## DLX6 Homeobox protein DLX-6, Homo sapiens [P56179]

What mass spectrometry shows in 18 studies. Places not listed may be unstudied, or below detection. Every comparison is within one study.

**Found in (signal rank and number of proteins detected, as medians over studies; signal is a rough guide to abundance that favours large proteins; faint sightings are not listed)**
- A2780 cells: #3300 of 6100 (2 studies, 2700 to 3800)
- Mast97 cells: #4600 of 8700 (1 study)
- HAP1 cells: #4300 of 7600 (1 study)
- SH-SY5Y cells: #4800 of 8700 (1 study)
- KCNR cells: #5000 of 8700 (1 study)
- HEK293 cells: #4900 of 7700 (3 studies, 4900 to 6000)
- COR-L24 cells: #5600 of 8500 (1 study)

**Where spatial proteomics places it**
- nucleoplasm: HEK293 cells
- nucleus, including speckles: NCI-H322 cells
- nucleus: HEK293 cells

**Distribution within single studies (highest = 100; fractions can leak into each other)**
- bone cancer cell lines 100, soft tissue cancer cell lines 32, pleura cancer cell lines 21
- HCC1569 cells 100, BT-549 cells 17, HCC1937 cells 16, HCC1954 cells 15, down to SK-BR-3 cells 10
- CAL-51 cells 100, HCC1143 cells 61, SUM149PT cells 60, MDA-MB-157 cells 27, down to MCF7 cells 13

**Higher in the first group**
- ALKAL2 with lorlatinib vs ALKAL2 alone, 24 h, in human NB1 neuroblastoma cells: 1.3× (n=2)

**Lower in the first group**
- ATP5F1B knockout vs wild type, in human HEK293 cells: 2.5× (n=3)
- acidic pH 6.4 vs pH 7.4, both in hypoxia, in human SW1222 colorectal cancer cells: 2.2× (n=3)

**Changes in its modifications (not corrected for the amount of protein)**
- S127 phosphorylation (P56179): LB-100 (4 µM, 12 h) vs untreated, in human SW-480 colorectal adenocarcinoma cells: 1.6× lower (n=4)
- S127 phosphorylation (P56179): 10 µM L41 (72 h) vs untreated, in human U251 glioblastoma cells: 5.2× higher (n=4)
- S130 phosphorylation (P56179): 10 µM L41 (72 h) vs untreated, in human U251 glioblastoma cells: 5.7× higher (n=4)